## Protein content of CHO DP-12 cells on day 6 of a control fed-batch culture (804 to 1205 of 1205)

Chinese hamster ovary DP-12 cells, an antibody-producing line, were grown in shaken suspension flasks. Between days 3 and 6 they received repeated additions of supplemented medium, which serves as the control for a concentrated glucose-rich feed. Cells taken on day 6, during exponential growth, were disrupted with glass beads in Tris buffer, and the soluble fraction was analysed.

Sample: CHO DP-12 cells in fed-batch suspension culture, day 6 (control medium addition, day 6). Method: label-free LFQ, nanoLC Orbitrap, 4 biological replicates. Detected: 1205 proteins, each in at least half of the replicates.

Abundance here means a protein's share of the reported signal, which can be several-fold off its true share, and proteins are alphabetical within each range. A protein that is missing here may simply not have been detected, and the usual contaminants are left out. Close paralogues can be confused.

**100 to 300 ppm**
symbol	protein name
CgPICR_003082	ERP44
Fhl3	Four and a half LIM domains protein 3
GFM1	Elongation factor G, mitochondrial
H671_3g8635	Elongation factor Tu GTP-binding domain-containing protein 1
H671_4g11616	Huntingtin-interacting protein 1 isoform 1
H671_4g11656	Translation initiation factor eIF-2B subunit epsilon-like protein
Hist2h2ac	Histone H3
I79_003524	Autophagy-related protein 3
I79_007438	Follistatin-related protein 1
I79_013398	Protein arginine N-methyltransferase 5
I79_013789	Cordon-bleu protein-like 1
I79_023494	Heterogeneous nuclear ribonucleoprotein U-like protein 2
mKIAA0890	Putative ATP-dependent RNA helicase DHX30
Pcca	Propionyl-CoA carboxylase alpha chain
Ranbp1	Ran-specific GTPase-activating protein
Uba3	NEDD8-activating enzyme E1 catalytic subunit

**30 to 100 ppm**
symbol	name
Acaa1a	3-ketoacyl-CoA thiolase B, peroxisomal
Acadsb	Short/branched chain specific acyl-CoA dehydrogenase, mitochondrial
Acot1	Acyl-coenzyme A thioesterase 2, mitochondrial
Ago2	Protein argonaute-2
Ap1g1	AP-1 complex subunit gamma
Ap2b1	AP complex subunit beta
Ap2m1	
Ap3b1	AP-3 complex subunit beta
Aqr	RNA helicase aquarius
Arhgef1	ARHGEF1
Atp5if1	ATPase inhibitor, mitochondrial
Bphl	Biphenyl hydrolase like
Capn1	
Carhsp1	Calcium-regulated heat stable protein 1
Carkd	ATP-dependent (S)-NAD(P)H-hydrate dehydratase
Cbx1	Chromobox 1
Ccdc43	Coiled-coil domain-containing protein 43
Cd44	CD44 antigen
Cdv3	Uncharacterized protein
Cfap36	Cilia- and flagella-associated protein 36
CgPICR_000028	60S ribosomal protein L10
CgPICR_000182	LIMA1
CgPICR_001351	Putative hydrolase RBBP9
CgPICR_001671	
CgPICR_002126	Nuclear cap-binding protein subunit 2
CgPICR_002253	UFD1L
CgPICR_002879	MRPS36
CgPICR_003328	
CgPICR_003390	
CgPICR_004036	
CgPICR_004161	
CgPICR_004541	DnaJ homolog subfamily C member 10
CgPICR_004959	
CgPICR_005909	
CgPICR_006008	Mitochondrial import inner membrane translocase subunit
CgPICR_006709	Oxysterol-binding protein
CgPICR_006751	TKFC
CgPICR_007171	SNRNP40
CgPICR_007506	Elongator complex protein 3
CgPICR_008446	UDP-glucose 6-dehydrogenase
CgPICR_008868	
CgPICR_009375	
CgPICR_010034	Structural maintenance of chromosomes protein
CgPICR_010618	
CgPICR_011116	
CgPICR_011592	
CgPICR_011969	EIF4A3
CgPICR_012017	UBE2O
CgPICR_012279	Phospholipase B-like
CgPICR_012486	SPTAN1
CgPICR_012506	Serine/threonine-protein phosphatase 2A activator
CgPICR_012772	Uroporphyrinogen decarboxylase
CgPICR_013204	
CgPICR_014501	NOTCH2NL
CgPICR_014502	NOTCH2
CgPICR_014623	XYLB
CgPICR_014773	
CgPICR_014787	
CgPICR_014818	
CgPICR_014987	Sulfurtransferase
CgPICR_015706	EEA1
CgPICR_015900	Ubiquitin carboxyl-terminal hydrolase
CgPICR_015984	Terpene cyclase/mutase family member
CgPICR_016664	
CgPICR_016955	Bifunctional coenzyme A synthase
CgPICR_018049	PRPF6
CgPICR_018175	CD2AP
CgPICR_018489	SUMO-activating enzyme subunit 2
CgPICR_019938	
CgPICR_020004	RANBP3
CgPICR_020554	ACSF2
CgPICR_020968	VASP
CgPICR_021131	
CgPICR_022281	
Ciao1	Probable cytosolic iron-sulfur protein assembly protein CIAO1
Crkl	Crk-like protein
Ctnnbl1	Beta-catenin-like protein 1
Cul2	Cullin-2
Cul4a	Cullin-4A
CUNH12orf57	Protein C10
Cwc15	Spliceosome-associated protein CWC15 homolog
Cyb5r3	NADH-cytochrome b5 reductase
D2hgdh	D-2-hydroxyglutarate dehydrogenase, mitochondrial
Dcp1a	5'-(N(7)-methylguanosine 5'-triphospho)-[mRNA] hydrolase
Dctn4	Dynactin subunit 4
Ddx39	ATP-dependent RNA helicase DDX39
Ddx46	Putative ATP-dependent RNA helicase DDX46-like protein
Dnajc3	
Dr1	Protein Dr1
Drg1	Developmentally-regulated GTP-binding protein 1
Eef1g	EEF1G
Eef2k	EEF2K
Eif2b1	
Eif4ebp1	Eukaryotic translation initiation factor 4E-binding protein 1
Ewsr1	Uncharacterized protein
Fhl2	Four and a half LIM domains 2
Gja1	Gap junction protein
Gnl1	Guanine nucleotide-binding protein-like 1
Gnl3	Guanine nucleotide-binding protein-like 3
Gorasp2	
Gsk3a	Glycogen synthase kinase-3 alpha-like protein
H671_1g0448	BRISC and BRCA1-A complex member 1-like protein
H671_1g1368	Ubiquitin carboxyl-terminal hydrolase
H671_1g1685	Ubiquitin-like modifier-activating enzyme 1-like protein
H671_1g2631	Gamma-interferon-inducible lysosomal thiol reductase-like protein
H671_1g3423	Peroxisomal carnitine O-octanoyltransferase isoform 1
H671_20914	Calpain small subunit 1-like protein
H671_2g5683	Peptidylprolyl isomerase domain and WD repeat-containing protein 1
H671_2g5687	Neurolysin
H671_2g6339	Chymotrypsin-C-like protein
H671_2g6905	NADH dehydrogenase [ubiquinone] flavoprotein 2
H671_3g10023	Mini-chromosome maintenance complex-binding protein
H671_3g10196	1,5-anhydro-D-fructose reductase-like protein
H671_3g10210	Nucleolar and coiled-body phosphoprotein 1-like isoform 1
H671_3g8975	Zinc finger protein
H671_4g11508	Anaphase-promoting complex subunit 7
H671_4g12038	Short-chain specific acyl-CoA dehydrogenase
H671_4g12304	KDEL motif-containing protein 2
H671_4g12611	Ubiquitin carboxyl-terminal hydrolase
H671_4g12678	Microtubule-associated protein
H671_4g12806	Coproporphyrinogen-III oxidase
H671_4g13275	Mevalonate kinase
H671_8g19531	SET and MYND domain-containing protein 5
H671_8g19702	Ubiquitin-protein ligase E3C
H671_xg20290	Ubiquilin-2-like protein
H671_xg20763	Ubiquitin-like protein 4A-like protein
Hcfc1	
Hectd1	E3 ubiquitin-protein ligase
I79_000237	Zinc finger CCCH domain-containing protein 18
I79_000452	tRNA (adenine(58)-N(1))-methyltransferase non-catalytic subunit TRM6
I79_000735	Coatomer subunit beta
I79_000864	Lipoma-preferred partner
I79_000928	Small ribosomal subunit protein uS7m
I79_001340	Serine/threonine-protein kinase WNK2
I79_001449	2,5-phosphodiesterase 12
I79_001884	FAS-associated factor 1
I79_002015	Kanadaptin
I79_002147	Eukaryotic peptide chain release factor GTP-binding subunit ERF3B
I79_002163	Poly(A)-specific ribonuclease PARN
I79_002879	ADP-ribosylation factor GTPase-activating protein 2
I79_003072	Peroxisomal 3,2-trans-enoyl-CoA isomerase
I79_003120	RNA-binding protein 28
I79_003155	Coatomer subunit gamma
I79_003599	Chondroitin sulfate proteoglycan 4
I79_003770	Microtubule-associated protein 1A
I79_003818	RNA polymerase II-associated protein 1
I79_004150	Tubulointerstitial nephritis antigen-like
I79_004459	NF-kappa-B inhibitor-like protein 2
I79_004546	BolA-like protein 1
I79_004663	Cytoplasmic dynein 1 heavy chain 1
I79_004785	Septin-9
I79_004830	Importin-9
I79_004974	Retrovirus-related Gag polyprotein
I79_005614	HEAT repeat-containing protein 3
I79_005804	Enhanced at puberty protein 1
I79_006060	Nucleolar RNA helicase 2
I79_006174	Aminopeptidase
I79_006764	Acidic leucine-rich nuclear phosphoprotein 32 family member A
I79_007152	tRNA (guanine(26)-N(2))-dimethyltransferase
I79_007401	L-fucose kinase
I79_008200	Scaffold attachment factor B1
I79_008355	tRNA (guanine(26)-N(2))-dimethyltransferase
I79_008479	Eukaryotic translation elongation factor 1 epsilon-1
I79_008572	HCLS1-binding protein 3
I79_009070	Putative ATP-dependent RNA helicase DDX27
I79_009102	Tetratricopeptide repeat protein 27
I79_009215	Glutathione peroxidase
I79_010108	Phosducin-like protein 3
I79_010649	E3 SUMO-protein ligase RanBP2
I79_010774	RNA polymerase II-associated factor 1-like
I79_010838	ribose-5-phosphate isomerase
I79_011073	Lysosome-associated membrane glycoprotein 1
I79_011573	MAGUK p55 subfamily member 3
I79_011670	Serine/threonine-protein kinase 4
I79_011888	Sulfide:quinone oxidoreductase, mitochondrial
I79_012269	Histone deacetylase 6
I79_012818	Glycine cleavage system H protein, mitochondrial
I79_012882	Macrophage-capping protein
I79_012984	V-type proton ATPase subunit E 1
I79_013072	Cold shock domain-containing protein E1
I79_014025	Zinc finger CCHC domain-containing protein 3
I79_014098	Cytoplasmic FMR1-interacting protein
I79_014182	Myosin-Ic
I79_014922	BRISC complex subunit Abro1
I79_015021	Protein FAM21
I79_015198	Phosphatidylinositol-5-phosphate 4-kinase type-2 gamma
I79_015854	Tubulin--tyrosine ligase-like protein 12
I79_016283	Pleckstrin-likey-like domain family B member 3
I79_016328	Serine/threonine-protein phosphatase 4 regulatory subunit 1
I79_016611	Peptidylprolyl isomerase
I79_017193	Propionyl-CoA carboxylase beta chain, mitochondrial
I79_017470	Selenocysteine lyase
I79_017874	Mixed lineage kinase domain-like protein
I79_017926	Protein TSSC1
I79_018968	Arf-GAP domain and FG repeats-containing protein 2
I79_019099	Fermitin family-like 2
I79_019467	Methylcrotonoyl-CoA carboxylase subunit alpha, mitochondrial
I79_019614	Myosin-XVIIIa
I79_020426	Heterogeneous nuclear ribonucleoprotein U-like protein 1
I79_021012	Dynamin-1
I79_021290	Septin-11
I79_021853	Pre-mRNA-processing factor 40-like A
I79_022697	Protein unc-45-like A
I79_022702	ATP-dependent RNA helicase DDX19A
I79_023969	Putative D-tyrosyl-tRNA(Tyr) deacylase 2
I79_023986	Nuclear fragile X mental retardation-interacting protein 2
I79_024278	Protein transport protein Sec24D
I79_024609	Carnitine O-acetyltransferase
I79_024686	UPF0586 protein C9orf41-like
I79_024882	non-specific serine/threonine protein kinase
Impdh1	Inosine-5-monophosphate dehydrogenase
Inppl1	Phosphatidylinositol-3,4,5-trisphosphate 5-phosphatase 2-like protein
ITPA	Inosine triphosphate pyrophosphatase
Kdelc1	KDEL motif-containing protein 1
Klc1	Kinesin light chain
Ldlr	
LOC100754672	COMM domain-containing protein 3
Lxn	Latexin
Me2	Malic enzyme
Metap1	Methionine aminopeptidase
Mix23	Protein MIX23
mKIAA1101	Serine/threonine-protein kinase OSR1
Mpp1	
Naa25	TPR_REGION domain-containing protein
NAT10	RNA cytidine acetyltransferase
Nckap1	Nck-associated protein 1
Nol10	Nucleolar protein 10
Nol3	Nucleolar protein 3
Nop58	NOP58
Nt5c2	Cytosolic purine 5-nucleotidase
Ntmt1	Methyltransferase-like protein 11A
NUBP2	Cytosolic Fe-S cluster assembly factor NUBP2
Nudcd3	NudC domain-containing protein 3
Nudt21	Cleavage and polyadenylation specificity factor subunit 5
P3h1	Prolyl 3-hydroxylase 1
PAICS	Phosphoribosylaminoimidazole carboxylase/phosphoribosylaminoimidazole succinocarboxamide synthetase
Paip1	Polyadenylate-binding protein-interacting protein 1
Pbdc1	Polysaccharide biosynthesis domain containing 1
Pcbp3	Poly(RC)-binding protein 3
Pck2	PCK2
Pcyt1a	
Pes1	Pescadillo homolog
Pfkm	6-phosphofructokinase
Pfn2	Profilin
Picalm	Phosphatidylinositol-binding clathrin assembly protein
Pmpca	
Pmpcb	Mitochondrial-processing peptidase subunit beta
Pofut2	GDP-fucose protein O-fucosyltransferase 2
Pold1	DNA polymerase
Pold2	DNA polymerase delta subunit 2
Pold3	DNA polymerase delta subunit 3
Polr1a	DNA-directed RNA polymerase I subunit RPA1
Ppfia1	PPFIA1
Ppfibp1	
Ppp2cb	Serine/threonine-protein phosphatase
Ppp4r3a	SMEK homolog 1
Ppp6r3	PPP6R3
Prkci	Non-specific serine/threonine protein kinase
Prrc2c	
Psmb9	Proteasome subunit beta
Psmg4	Proteasome (prosome, macropain) assembly chaperone 4
Pter	Phosphotriesterase-related protein
Ptk2	Focal adhesion kinase 1
Rab5b	small monomeric GTPase
Rab5c	small monomeric GTPase
Rabgap1	Rab GTPase-activating protein 1
Rbm14	RNA-binding protein 14
Rbms1	RNA-binding motif, single-stranded-interacting protein 1
Rcc2	Protein RCC2
Rexo2	Oligoribonuclease, mitochondrial
Rrp9	U3 small nucleolar RNA-interacting protein 2
S100a10	Protein S100-A10
SDHAF2	Succinate dehydrogenase assembly factor 2, mitochondrial
Snf8	Vacuolar-sorting protein SNF8
Snrpb2	U2 small nuclear ribonucleoprotein B
Snw1	SKIP_SNW domain-containing protein
Sod2	Superoxide dismutase
Srp72	Signal recognition particle subunit SRP72
Ssbp1	Single-stranded DNA-binding protein, mitochondrial
Tfg	Protein TFG isoform X5
Tfip11	Tuftelin-interacting protein 11
Tra2b	Transformer-2 protein-like beta
Trove2	60 kDa SS-A/Ro ribonucleoprotein
Tsen34	tRNA-splicing endonuclease subunit Sen34
Tsn	TSN
Ube2m	NEDD8-conjugating enzyme Ubc12-like protein
Umps	Uridine 5'-monophosphate synthase
Usp9x	Putative ubiquitin carboxyl-terminal hydrolase FAF-X
Vps25	Vacuolar protein-sorting-associated protein 25
Zfp326	Zinc finger protein
Zpr1	Zinc finger protein ZPR1

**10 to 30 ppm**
gene name	name
Aasdhppt	L-aminoadipate-semialdehyde dehydrogenase-phosphopantetheinyl transferase
Acadvl	Very long-chain specific acyl-CoA dehydrogenase, mitochondrial
Add1	Alpha-adducin
Arl1	
Atp6v1f	V-type proton ATPase subunit F
Atxn2	
AU015228	General transcription factor IIE subunit 1
Cc2d1b	Coiled-coil and C2 domain-containing protein 1B
Ccdc25	Coiled-coil domain-containing protein 25
CgPICR_000308	
CgPICR_000869	
CgPICR_002889	
CgPICR_003012	CAST
CgPICR_006281	
CgPICR_008984	ASAH1
CgPICR_009754	
CgPICR_013643	
CgPICR_016634	TP53-regulated inhibitor of apoptosis 1-like protein
CgPICR_017354	Galectin
CgPICR_021359	ETHE1
Chaf1b	Chromatin assembly factor 1 subunit B
Cops5	COP9 signalosome complex subunit 5
Cpped1	Serine/threonine-protein phosphatase CPPED1
Cstf3	Cleavage stimulation factor 77 kDa subunit
Dnaja3	Putative dnaJ subfamily A member 3
Dnajb1	DnaJ heat shock protein family (Hsp40) member B1
Fahd1	Oxaloacetate tautomerase FAHD1, mitochondrial
Fip1l1	Pre-mRNA 3-end-processing factor FIP1
FTSJ1	Putative tRNA (cytidine(32)/guanosine(34)-2-O)-methyltransferase
Gcdh	Glutaryl-CoA dehydrogenase
Gnpda2	Glucosamine-6-phosphate isomerase 2-like protein
H671_1g3098	Purine-rich element-binding protein gamma-like protein
H671_2g5605	Brain acid soluble protein 1
H671_3g8828	Drebrin-like protein
H671_4g12895	CAP-Gly domain-containing linker protein 2
H671_5g14444	Deoxyhypusine hydroxylase-like protein
H671_xg20119	UDP-N-acetylglucosamine--peptide N-acetylglucosaminyltransferase subunit
I79_001511	Protein KIAA1967-like
I79_001695	Mitotic spindle assembly checkpoint protein MAD1
I79_002600	Protein AAR2 homolog
I79_003040	Dihydrolipoamide acetyltransferase component of pyruvate dehydrogenase complex
I79_004589	Protein AF1q
I79_005983	Centrosomal protein of 170 kDa
I79_007624	Rho-associated protein kinase 2
I79_009307	Putative hydroxypyruvate isomerase
I79_009555	Glutamine synthetase
I79_009621	Ubiquilin-4
I79_015230	Thiamine pyrophosphokinase
I79_015845	ADP-ribosylation factor GTPase-activating protein 3
I79_016036	Sepiapterin reductase
I79_017818	ATP-binding cassette sub-family F member 3
I79_017867	Prolyl endopeptidase
I79_018226	Tubulin-specific chaperone D
I79_020025	RanBP-type and C3HC4-type zinc finger-containing protein 1
I79_021114	Pre-mRNA-processing factor 6
I79_023195	Putative GTP-binding protein Parf
I79_024822	Pachytene checkpoint protein 2 homolog
I79_024867	Protein PAT1-like 1
I79_024870	RNA polymerase II-associated protein 3
Las1l	LAS1-like protein
Neo1	Neogenin
Nudt9	ADP-ribose pyrophosphatase, mitochondrial
Ppp1r18	Phostensin
Pycr2	Pyrroline-5-carboxylate reductase
Rbm17	Splicing factor 45
Rfc4	Replication factor C subunit 4
Rnf114	C2HC RNF-type domain-containing protein
Rras2	Ras-related protein R-Ras2
Sap18	Histone deacetylase complex subunit SAP18
Scpep1	Carboxypeptidase
Scyl1	N-terminal kinase-like protein
Tnpo3	Transportin-3
Ubr2	E3 ubiquitin-protein ligase
Vps26b	VPS26 retromer complex component B
Vps4a	VPS4A
Wdr26	WD repeat-containing protein 26
Wdr81	WD repeat-containing protein 81
Wipi2	WD repeat domain phosphoinositide-interacting protein 2
Zc3hav1	Zinc finger CCCH type, antiviral 1

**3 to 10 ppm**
symbol	description
CgPICR_011085	
CgPICR_011396	CECR5
FTSJ3	pre-rRNA processing protein FTSJ3
Gnl3l	Guanine nucleotide-binding protein-like 3-like protein
H671_4g11687	Protein SON-like protein
H671_4g12028	39S ribosomal protein L39
H671_7g18416	N-acetylglucosamine-6-phosphate deacetylase
I79_000124	Tropomodulin-3
I79_001876	Ribosome-binding protein 1
I79_007983	Protein misato-like 1
I79_010972	5-nucleotidase domain-containing protein 1
I79_014904	Pre-rRNA-processing protein TSR1-like
I79_016839	Alpha-galactosidase
Igfbp4	Insulin-like growth factor-binding protein 4
Jmjd6	Bifunctional arginine demethylase and lysyl-hydroxylase JMJD6

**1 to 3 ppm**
gene	protein name
Sbno1	Protein strawberry notch-like 1